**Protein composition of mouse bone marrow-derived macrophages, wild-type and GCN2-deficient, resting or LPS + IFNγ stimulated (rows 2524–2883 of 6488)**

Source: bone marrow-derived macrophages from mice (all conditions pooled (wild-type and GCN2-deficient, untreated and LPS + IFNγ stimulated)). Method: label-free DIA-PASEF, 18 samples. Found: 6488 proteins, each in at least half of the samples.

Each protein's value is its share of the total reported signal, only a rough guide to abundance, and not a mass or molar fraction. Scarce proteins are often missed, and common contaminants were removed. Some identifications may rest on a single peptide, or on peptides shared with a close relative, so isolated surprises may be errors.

Slc44a2: 45 ppm; Ranbp9: 45 ppm; Ppp2r5a: 45 ppm; Pfdn4: 45 ppm; Syvn1: 45 ppm; Cog5: 45 ppm; Arl3: 45 ppm; Nit2: 45 ppm; Ckap5: 44 ppm; Comtd1: 44 ppm; Clns1a: 44 ppm; Mtch1: 44 ppm; Strn: 44 ppm; Snw1: 44 ppm; Apoo: 44 ppm; Mad2l1: 44 ppm; Cbr4: 44 ppm; Ptpn23: 44 ppm.
Gphn: 44 ppm; Idua: 44 ppm; Clptm1: 44 ppm; Srpra: 44 ppm; Commd6: 44 ppm; Eci2: 44 ppm; Odr4: 44 ppm; Rbm17: 44 ppm; Hnmt: 44 ppm; Plscr1: 44 ppm; Hnrnpll: 44 ppm; Aldh4a1: 44 ppm; Ppp1r9b: 44 ppm; Exoc6b: 44 ppm; Os9: 44 ppm; Cdv3: 44 ppm; Chp1: 44 ppm; Naa10: 44 ppm.
Sntb2: 44 ppm; Ube2e2: 44 ppm; Cltb: 44 ppm; Fech: 44 ppm; Cyth1: 44 ppm; Dnmt3a: 44 ppm; Tbcd: 43 ppm; Abcb7: 43 ppm; Nup133: 43 ppm; Ptrhd1: 43 ppm; Ugt2b1: 43 ppm; Golga2: 43 ppm; Trmt2a: 43 ppm; Exosc3: 43 ppm; Pacc1: 43 ppm; Pfkfb3: 43 ppm; Ndrg1: 43 ppm; Usp10: 43 ppm.
Metap1: 43 ppm; Ccar2: 43 ppm; Dennd4b: 43 ppm; Ube2g2: 43 ppm; Camk1: 43 ppm; Tnpo3: 43 ppm; Snrpb2: 43 ppm; Abhd16a: 43 ppm; Lzic: 43 ppm; Peak1: 43 ppm; Ear6: 43 ppm; Atxn10: 43 ppm; Cttnbp2nl: 43 ppm; Pgm3: 43 ppm; Mtmr6: 43 ppm; Rad21: 43 ppm; Q8WUR0 (Protein C19orf12 homolog): 43 ppm; Ilvbl: 43 ppm.
Prkaa1: 43 ppm; Slc27a4: 43 ppm; Ptpn7: 43 ppm; Plxna1: 43 ppm; Dkc1: 43 ppm; Ik: 43 ppm; Arhgap22: 43 ppm; Pef1: 43 ppm; Cstf3: 43 ppm; Ppip5k2: 43 ppm; Ube2q1: 43 ppm; Dhcr7: 43 ppm; Psph: 43 ppm; Lrch1: 43 ppm; Kif2a: 43 ppm; Ncbp1: 42 ppm; Txnrd2: 42 ppm; Otulin: 42 ppm.
Plekhf2: 42 ppm; Agl: 42 ppm; Fdps: 42 ppm; Myadm: 42 ppm; Bzw2: 42 ppm; Pstpip2: 42 ppm; Cblb: 42 ppm; Pcyox1l: 42 ppm; Adap1: 42 ppm; Rae1: 42 ppm; Rock1: 42 ppm; Spryd7: 42 ppm; Fas: 42 ppm, seen in 15 of 18; Itm2b: 42 ppm; Acyp1: 42 ppm; Btaf1: 42 ppm; Plgrkt: 42 ppm; Mtm1: 42 ppm.
Gosr1: 42 ppm; Prpsap2: 42 ppm; Ppp2r5e: 42 ppm; Arhgap15: 42 ppm; Nlrp10: 42 ppm; Rbmxl1: 42 ppm; Diablo: 42 ppm; Pycr3: 42 ppm; Cisd1: 42 ppm; Gale: 42 ppm; Psd4: 42 ppm; Pex14: 42 ppm; Fes: 42 ppm; Mrto4: 42 ppm; Gfm1: 42 ppm; Hectd1: 42 ppm; Ms4a4c: 42 ppm, seen in 15 of 18; Slirp: 42 ppm.
Usp47: 41 ppm; Fam91a1: 41 ppm; Raf1: 41 ppm; Ghitm: 41 ppm; Pon2: 41 ppm; Pik3c3: 41 ppm; Setd3: 41 ppm; Cdkn2aip: 41 ppm; Rab20: 41 ppm, seen in 17 of 18; Fastkd5: 41 ppm; Rnmt: 41 ppm; Scyl1: 41 ppm; Gopc: 41 ppm; Sbf1: 41 ppm; Strip1: 41 ppm; Scamp2: 41 ppm; Nub1: 41 ppm; Dcakd: 41 ppm.
Tbc1d5: 41 ppm; Vps28: 41 ppm; Tmem123: 41 ppm; Pilra: 41 ppm; Pum2: 41 ppm; Ecpas: 41 ppm; Grhpr: 41 ppm; Rab12: 41 ppm; Ppp1r21: 41 ppm; Coa3: 41 ppm; Tmed2: 41 ppm; Lsm14a: 41 ppm; Clip1: 41 ppm; Appl2: 41 ppm; Cst3: 41 ppm; Tmbim6: 40 ppm; Slc17a5: 40 ppm; Prkaca: 40 ppm.
Ripor1: 40 ppm; Stoml2: 40 ppm; Eif2b3: 40 ppm; Gtf2b: 40 ppm; Tbc1d15: 40 ppm; Agpat1: 40 ppm; Mcrip1: 40 ppm; Ppp1r12c: 40 ppm; Mpc2: 40 ppm; Mrpl47: 40 ppm; Cbx1: 40 ppm; Morc3: 40 ppm; Vwa8: 40 ppm; Nup107: 40 ppm; Urm1: 40 ppm; Golph3: 40 ppm; Exoc3: 40 ppm; Atp1a4: 40 ppm.
Cdk5rap3: 40 ppm; Nup50: 40 ppm; Smarce1: 40 ppm; Mrpl39: 40 ppm; Paf1: 40 ppm; Derl1: 40 ppm; Pes1: 40 ppm; Tmem115: 40 ppm; Cul4a: 40 ppm; Mrps23: 40 ppm; Aspscr1: 40 ppm; Jagn1: 40 ppm; Slc38a10: 40 ppm; Gcdh: 39 ppm; Mccc1: 39 ppm; Adgrb1: 39 ppm; Bpnt1: 39 ppm; Rassf4: 39 ppm.
Cog7: 39 ppm; Rnasel: 39 ppm; Rbbp9: 39 ppm; Tbc1d17: 39 ppm; Crip1: 39 ppm; Mios: 39 ppm, seen in 17 of 18; Cmtr1: 39 ppm; Cdk5: 39 ppm; Rida: 39 ppm; Mthfsl: 39 ppm; Taok2: 39 ppm; Tex264: 39 ppm; Smc2: 39 ppm; Erg28: 39 ppm; Cops3: 39 ppm; Usp39: 39 ppm; Ssh3: 39 ppm; Lrrc8a: 39 ppm.
Ermp1: 39 ppm; Cstf1: 39 ppm; Mtif2: 39 ppm; Emc4: 39 ppm; Ctnnb1: 39 ppm, seen in 17 of 18; Smap1: 39 ppm; Agfg1: 39 ppm; Tecpr1: 39 ppm; Cnot3: 39 ppm; Nup54: 39 ppm; Mrpl57: 39 ppm; Acsl3: 39 ppm; Golgb1: 39 ppm; Wdr18: 39 ppm; Hsdl2: 39 ppm; Fnta: 39 ppm; Sh3bgrl2: 39 ppm; Trim47: 39 ppm.
Clasp1: 39 ppm; Atg5: 39 ppm; Gbe1: 38 ppm; Kcnab1: 38 ppm; Igf2r: 38 ppm; Tbk1: 38 ppm; Pdk3: 38 ppm; Fndc3a: 38 ppm; Ppp4r3a: 38 ppm; Psmb5: 38 ppm; Hagh: 38 ppm; Acsf2: 38 ppm; Enoph1: 38 ppm; Cuta: 38 ppm; Stk10: 38 ppm; Dnajc11: 38 ppm; Dnajb6: 38 ppm; Luc7l3: 38 ppm.
Prpsap1: 38 ppm; Ogfr: 38 ppm; Necap1: 38 ppm; Tradd: 38 ppm; Kctd21: 38 ppm; Strn4: 38 ppm; Eif2b1: 38 ppm; Dctn5: 38 ppm; Plod1: 38 ppm; Stard3nl: 38 ppm; Mertk: 38 ppm; Pds5b: 38 ppm; Brix1: 38 ppm; Ovca2: 38 ppm; Cyp4v2: 38 ppm; Creld1: 38 ppm; Ascc3: 38 ppm; Pofut1: 38 ppm.
Nudt2: 38 ppm; Lrch4: 38 ppm; Dip2b: 38 ppm; Trim30a: 38 ppm; Ptpn9: 38 ppm; Tmem154: 38 ppm, seen in 17 of 18; Fnbp1l: 38 ppm; Mpc1: 38 ppm; Nudt5: 38 ppm; Czib: 37 ppm; Cul3: 37 ppm; Bcl7b: 37 ppm; Trmt112: 37 ppm; Pum3: 37 ppm; Lrrc57: 37 ppm; Zc3hav1: 37 ppm; Ndrg3: 37 ppm; Ms4a6c: 37 ppm, seen in 12 of 18.
Tacc1: 37 ppm; Arhgap30: 37 ppm; Pigk: 37 ppm; Dapk1: 37 ppm; Ube4b: 37 ppm; Fbxl22: 37 ppm; Ube2a: 37 ppm; Arhgef10l: 37 ppm; Nadk: 37 ppm; Gclc: 37 ppm; Tax1bp1: 37 ppm; Dgkz: 37 ppm; Tmem11: 37 ppm; Raver1: 37 ppm; Gtpbp1: 37 ppm; Larp4b: 37 ppm; mt-Nd3: 37 ppm; Vipas39: 37 ppm.
Oga: 37 ppm; Pfkm: 37 ppm; Ndufa11: 37 ppm; Slfn2: 37 ppm; Csnk2a2: 37 ppm; Pabpc4: 37 ppm; Appl1: 37 ppm; Slc12a7: 37 ppm; Rfc4: 37 ppm; Aqr: 37 ppm; Mgst3: 37 ppm; Snx18: 37 ppm; Rpp30: 37 ppm; Cpox: 37 ppm; Pcnp: 37 ppm; Osgep: 37 ppm; Ccdc6: 36 ppm; Pilrb: 36 ppm, seen in 11 of 18.
Fuca1: 36 ppm; Mak16: 36 ppm, seen in 16 of 18; Raph1: 36 ppm; Ifi203: 36 ppm; Rpp25l: 36 ppm; Taf15: 36 ppm; Lancl2: 36 ppm; Atp9b: 36 ppm; Arl5b: 36 ppm; Stard5: 36 ppm; Anapc16: 36 ppm, seen in 17 of 18; Ascc2: 36 ppm; Iws1: 36 ppm; Tsfm: 36 ppm; Ccdc9: 36 ppm; Ccdc88b: 36 ppm; Cmc1: 36 ppm; Uqcrh: 36 ppm.
Hacd2: 36 ppm; Clic5: 36 ppm; Hdhd2: 36 ppm; Exosc8: 36 ppm; Mtmr9: 36 ppm; Rab5if: 36 ppm, seen in 17 of 18; Exoc5: 36 ppm; Alg8: 36 ppm; Timm8b: 36 ppm; Trappc1: 36 ppm; Txn2: 36 ppm; Ldhb: 36 ppm; Pik3r1: 36 ppm; Ndufb7: 36 ppm; Dnajc2: 36 ppm; Sco1: 36 ppm; Dnajc9: 36 ppm; Adissp: 36 ppm.